## C4B63_18g2 – Putative L-threonine 3-dehydrogenase in Trypanosoma cruzi

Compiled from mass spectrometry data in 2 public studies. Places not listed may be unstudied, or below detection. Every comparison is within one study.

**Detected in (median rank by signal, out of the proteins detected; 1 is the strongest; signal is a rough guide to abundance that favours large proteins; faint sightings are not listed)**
cultured cells  #54 of 3200 (1 study)
trypomastigotes  #180 of 2300 (1 study)
cultured cells (Trypanosoma cruzi with Rattus norvegicus)  #410 of 3100 (1 study)

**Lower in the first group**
amastigotes vs epimastigotes — Trypanosoma cruzi Sylvio X10 amastigotes purified from infected H9-C2 cardiomyocyte cultures vs Trypanosoma cruzi Sylvio X10 epimastigotes from axenic culture — 2.8× (n=4)